Title: Protein content of human Jurkat T cells at single-cell-equivalent input (SCoPE-MS) (1 to 200 of 400)

Jurkat is a human T-cell leukaemia line widely used as a model T lymphocyte. Cells were lysed with a minimal freeze–heat protocol (mPOP) and digested in bulk. The digest was then diluted to the amount of one cell per channel and TMT-labelled. It was pooled with a 50-cell carrier channel of each cell type, so the single-cell analysis workflow could be benchmarked on material of known identity.

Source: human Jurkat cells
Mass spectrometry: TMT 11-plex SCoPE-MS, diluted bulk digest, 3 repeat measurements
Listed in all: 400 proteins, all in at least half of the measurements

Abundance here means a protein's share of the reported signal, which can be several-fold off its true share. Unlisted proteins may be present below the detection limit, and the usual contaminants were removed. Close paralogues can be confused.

ACTG1/ACTB (Actin, cytoplasmic 2): 4.2%; H1-2 (Histone H1.2): 3.7%; HSP90AB1/HSP90AB3P (Heat shock protein HSP 90-beta): 3.2%; H2BC13/H2BC1 (Histone H2B type 1-L): 2.8%; NCL (Nucleolin): 2.8%; EEF1A1P5/EEF1A1/EEF1A2 (Putative elongation factor 1-alpha-like 3): 2.5%; HSPA8 (Heat shock cognate 71 kDa protein): 2.4%; H4C1 (Histone H4): 2.2%.
H1-5 (Histone H1.5): 2.1%; TUBA1C/TUBA1A/TUBA1B/… (Tubulin alpha-1C chain): 1.8%; HSPD1 (60 kDa heat shock protein, mitochondrial): 1.7%; GAPDH (Glyceraldehyde-3-phosphate dehydrogenase): 1.7%; ENO1 (Alpha-enolase): 1.5%; NPM1 (Nucleophosmin): 1.4%; MSN (Moesin): 1.4%; H2AX (Histone H2AX): 1.3%.
PRDX1 (Peroxiredoxin-1): 1.3%; EEF2 (Elongation factor 2): 1.3%; PKM (Pyruvate kinase PKM): 1.3%; HNRNPA2B1 (Heterogeneous nuclear ribonucleoproteins A2/B1): 1.2%; PPIA (Peptidyl-prolyl cis-trans isomerase A): 1.1%; TMSB4X (Thymosin beta-4): 1.1%; LCP1 (Plastin-2): 1%; CALR (Calreticulin): 0.93%.
H3C15/H3-4/H3C1 (Histone H3.2): 0.91%; LDHB (L-lactate dehydrogenase B chain): 0.91%; CFL1 (Cofilin-1): 0.91%; H1-4 (Histone H1.4): 0.9%; PGK1 (Phosphoglycerate kinase 1): 0.89%; HSP90AA1 (Heat shock protein HSP 90-alpha): 0.85%; PTMA (Prothymosin alpha): 0.83%; TUBB/TUBB2B/TUBB2A/… (Tubulin beta chain): 0.83%.
CORO1A (Coronin-1A): 0.8%; HNRNPC/HNRNPCL4/HNRNPCL1/… (Heterogeneous nuclear ribonucleoproteins C1/C2): 0.79%; ALDOA (Fructose-bisphosphate aldolase A): 0.79%; MYH9 (Myosin-9): 0.77%; HNRNPU (Heterogeneous nuclear ribonucleoprotein U): 0.74%; STMN1 (Stathmin): 0.73%; TPI1 (Triosephosphate isomerase): 0.72%; ATP5F1A (ATP synthase F(1) complex subunit alpha, mitochondrial): 0.71%.
HSPE1 (10 kDa heat shock protein, mitochondrial): 0.68%; PFN1 (Profilin-1): 0.65%; RPS3A (Small ribosomal subunit protein eS1): 0.65%; HMGB1/HMGB1P1/SP100 (High mobility group protein B1): 0.62%; H1-3 (Histone H1.3): 0.61%; YWHAE (14-3-3 protein epsilon): 0.61%; HNRNPK (Heterogeneous nuclear ribonucleoprotein K): 0.54%; RPL6 (Large ribosomal subunit protein eL6): 0.5%.
UBA52/RPS27A/UBB/… (Ubiquitin-ribosomal protein eL40 fusion protein): 0.49%; ARHGDIB (Rho GDP-dissociation inhibitor 2): 0.48%; VIM (Vimentin): 0.48%; LDHA (L-lactate dehydrogenase A chain): 0.48%; CCT8 (T-complex protein 1 subunit theta): 0.47%; TPM4 (Tropomyosin alpha-4 chain): 0.47%; SLC25A5/SLC25A4 (ADP/ATP translocase 2): 0.46%; EIF5A/EIF5A2/EIF5AL1 (Eukaryotic translation initiation factor 5A-1): 0.45%.
HNRNPD (Heterogeneous nuclear ribonucleoprotein D0): 0.44%; MDH2 (Malate dehydrogenase, mitochondrial): 0.44%; GPI (Glucose-6-phosphate isomerase): 0.41%; HMGN2 (Non-histone chromosomal protein HMG-17): 0.41%; HSPA9 (Stress-70 protein, mitochondrial): 0.39%; YWHAZ (14-3-3 protein zeta/delta): 0.39%; HNRNPA0 (Heterogeneous nuclear ribonucleoprotein A0): 0.36%; RPS2 (Small ribosomal subunit protein uS5): 0.36%.
XRCC6 (X-ray repair cross-complementing protein 6): 0.36%; EEF1B2 (Elongation factor 1-beta): 0.36%; RPS3 (Small ribosomal subunit protein uS3): 0.35%; HSP90B1 (Endoplasmin): 0.35%; RAN (GTP-binding nuclear protein Ran): 0.34%; RPL3 (Large ribosomal subunit protein uL3): 0.33%; NME2/NME2P1 (Nucleoside diphosphate kinase B): 0.33%; ATP5F1B (ATP synthase F(1) complex subunit beta, mitochondrial): 0.32%.
XRCC5 (X-ray repair cross-complementing protein 5): 0.32%; RPS4X (Small ribosomal subunit protein eS4, X isoform): 0.32%; ADA (Adenosine deaminase): 0.31%; WDR1 (WD repeat-containing protein 1): 0.31%; SET/SETSIP (Protein SET): 0.3%; RPL13 (Large ribosomal subunit protein eL13): 0.3%; RPS9 (Small ribosomal subunit protein uS4): 0.3%; HNRNPM (Heterogeneous nuclear ribonucleoprotein M): 0.29%.
RPL4 (Large ribosomal subunit protein uL4): 0.29%; GARS1 (Glycine--tRNA ligase): 0.28%; TKT (Transketolase): 0.28%; EEF1G (Elongation factor 1-gamma): 0.27%; PHGDH (D-3-phosphoglycerate dehydrogenase): 0.27%; SFPQ (Splicing factor, proline- and glutamine-rich): 0.27%; HNRNPA1/HNRNPA1L2 (Heterogeneous nuclear ribonucleoprotein A1): 0.26%; UBA1 (Ubiquitin-like modifier-activating enzyme 1): 0.26%.
RPLP0/RPLP0P6 (Large ribosomal subunit protein uL10): 0.25%; ATP5IF1 (ATPase inhibitor, mitochondrial): 0.25%; CCT2 (T-complex protein 1 subunit beta): 0.24%; RPL12 (Large ribosomal subunit protein uL11): 0.24%; HSPA5 (Endoplasmic reticulum chaperone BiP): 0.24%; EIF4A1/EIF4A2 (Eukaryotic initiation factor 4A-I): 0.24%; ANXA6 (Annexin A6): 0.23%; GSTP1 (Glutathione S-transferase P): 0.23%.
PCBP2/PCBP3 (Poly(rC)-binding protein 2): 0.23%; CALM3/CALM2/CALM1 (Calmodulin-3): 0.23%; RPL11 (Large ribosomal subunit protein uL5): 0.23%; RPS13 (Small ribosomal subunit protein uS15): 0.22%; CCT6A (T-complex protein 1 subunit zeta): 0.22%; RPL28 (Large ribosomal subunit protein eL28): 0.22%; RPS11 (Small ribosomal subunit protein uS17): 0.21%; INPP4B (Inositol polyphosphate 4-phosphatase type II): 0.21%.
RPL23 (Large ribosomal subunit protein uL14): 0.21%; RPL21 (Large ribosomal subunit protein eL21): 0.21%; RPL7 (Large ribosomal subunit protein uL30): 0.21%; ANP32A (Acidic leucine-rich nuclear phosphoprotein 32 family member A): 0.2%; YWHAG/YWHAB (14-3-3 protein gamma): 0.2%; MDH1 (Malate dehydrogenase, cytoplasmic): 0.19%; HMGA1 (High mobility group protein HMG-I/HMG-Y): 0.19%; PA2G4 (Proliferation-associated protein 2G4): 0.19%.
HNRNPAB (Heterogeneous nuclear ribonucleoprotein A/B): 0.19%; RPS7 (Small ribosomal subunit protein eS7): 0.19%; PDIA3 (Protein disulfide-isomerase A3): 0.19%; RPL26/RPL26L1 (Large ribosomal subunit protein uL24): 0.19%; RPS15A (Small ribosomal subunit protein uS8): 0.18%; RACK1 (Small ribosomal subunit protein RACK1): 0.18%; FABP5 (Fatty acid-binding protein 5): 0.18%; CCT4 (T-complex protein 1 subunit delta): 0.18%.
RPS19 (Small ribosomal subunit protein eS19): 0.18%; RAC2/RAC1 (Ras-related C3 botulinum toxin substrate 2): 0.18%; RPL8 (Large ribosomal subunit protein uL2): 0.18%; MYL6 (Myosin light polypeptide 6): 0.17%; TXN (Thioredoxin): 0.17%; RPL13A (Large ribosomal subunit protein uL13): 0.17%; RPL10A (Large ribosomal subunit protein uL1): 0.17%; CCT7 (T-complex protein 1 subunit eta): 0.17%.
MIF (Macrophage migration inhibitory factor): 0.17%; VCP (Transitional endoplasmic reticulum ATPase): 0.16%; SOD1 (Superoxide dismutase [Cu-Zn]): 0.16%; CCT5 (T-complex protein 1 subunit epsilon): 0.16%; PCNA (Proliferating cell nuclear antigen): 0.16%; RPS18 (Small ribosomal subunit protein uS13): 0.16%; RPL7A (Large ribosomal subunit protein eL8): 0.16%; PAICS (Bifunctional phosphoribosylaminoimidazole carboxylase/phosphoribosylaminoimidazole succinocarboxamide synthetase): 0.15%.
NONO (Non-POU domain-containing octamer-binding protein): 0.15%; TUFM (Elongation factor Tu, mitochondrial): 0.15%; COTL1 (Coactosin-like protein): 0.15%; RPS6 (Small ribosomal subunit protein eS6): 0.15%; PRKCSH (Glucosidase 2 subunit beta): 0.15%; STIP1 (Stress-induced-phosphoprotein 1): 0.15%; CCT3 (T-complex protein 1 subunit gamma): 0.15%; CENPE (Centromere-associated protein E): 0.14%.
SYNCRIP (Heterogeneous nuclear ribonucleoprotein Q): 0.14%; HNRNPL (Heterogeneous nuclear ribonucleoprotein L): 0.14%; RPL37 (Large ribosomal subunit protein eL37): 0.14%; MYL12A/MYL12B/MYL9 (Myosin regulatory light chain 12A): 0.14%; CTSD (Cathepsin D): 0.14%; WDR11 (WD repeat-containing protein 11): 0.13%; PTBP1/PTBP3 (Polypyrimidine tract-binding protein 1): 0.13%; PEBP1 (Phosphatidylethanolamine-binding protein 1): 0.13%.
SUB1 (Activated RNA polymerase II transcriptional coactivator p15): 0.13%; PARK7 (Parkinson disease protein 7): 0.13%; TRIM28 (Transcription intermediary factor 1-beta): 0.13%; RPS25 (Small ribosomal subunit protein eS25): 0.12%; FLNA (Filamin-A): 0.12%; ACTN4 (Alpha-actinin-4): 0.12%; SNRPD2 (Small nuclear ribonucleoprotein Sm D2): 0.11%; LMNB1 (Lamin-B1): 0.11%.
RBBP4/RBBP7 (Histone-binding protein RBBP4): 0.11%; RANBP1 (Ran-specific GTPase-activating protein): 0.11%; TALDO1 (Transaldolase): 0.11%; TAGLN2 (Transgelin-2): 0.11%; TCP1 (T-complex protein 1 subunit alpha): 0.11%; RPL23A (Large ribosomal subunit protein uL23): 0.11%; RPSA (Small ribosomal subunit protein uS2): 0.11%; SERBP1 (SERPINE1 mRNA-binding protein 1): 0.11%.
CAPG (Macrophage-capping protein): 0.1%; RPL24 (Large ribosomal subunit protein eL24): 0.099%; RPL18A (Large ribosomal subunit protein eL20): 0.098%; RPL17 (Large ribosomal subunit protein uL22): 0.097%; IMPDH2 (Inosine-5'-monophosphate dehydrogenase 2): 0.095%; HMGB2 (High mobility group protein B2): 0.094%; RPL30 (Large ribosomal subunit protein eL30): 0.094%; PRDX2 (Peroxiredoxin-2): 0.093%.
RBMX/RBMXL1 (RNA-binding motif protein, X chromosome): 0.093%; TPM3 (Tropomyosin alpha-3 chain): 0.091%; RPL34 (Large ribosomal subunit protein eL34): 0.089%; RPS21 (Small ribosomal subunit protein eS21): 0.089%; RPL32 (Large ribosomal subunit protein eL32): 0.089%; RPL15 (Large ribosomal subunit protein eL15): 0.088%; PABPC1/PABPC3 (Polyadenylate-binding protein 1): 0.087%; RPS16 (Small ribosomal subunit protein uS9): 0.084%.
HNRNPA3 (Heterogeneous nuclear ribonucleoprotein A3): 0.084%; PGD (6-phosphogluconate dehydrogenase, decarboxylating): 0.084%; SH3BGRL3 (SH3 domain-binding glutamic acid-rich-like protein 3): 0.083%; RPS14 (Small ribosomal subunit protein uS11): 0.083%; CAP1 (Adenylyl cyclase-associated protein 1): 0.082%; RPL5 (Large ribosomal subunit protein uL18): 0.082%; DDX5 (Probable ATP-dependent RNA helicase DDX5): 0.081%; RPL35A (Large ribosomal subunit protein eL33): 0.08%.
RPL31 (Large ribosomal subunit protein eL31): 0.079%; RPL35 (Large ribosomal subunit protein uL29): 0.079%; DDX39B (Spliceosome RNA helicase DDX39B): 0.079%; SLC25A3 (Solute carrier family 25 member 3): 0.077%; SSB (Lupus La protein): 0.077%; PRDX3 (Thioredoxin-dependent peroxide reductase, mitochondrial): 0.075%; YARS1 (Tyrosine--tRNA ligase, cytoplasmic): 0.074%; RPL27A (Large ribosomal subunit protein uL15): 0.074%.

Besides actin, histones, nucleolin and chaperones, the list includes abundant haematopoietic proteins such as plastin-2 (LCP1), coronin-1A and Rho GDP-dissociation inhibitor 2. Each measurement is a one-cell portion of a shared bulk digest, not an individually isolated cell.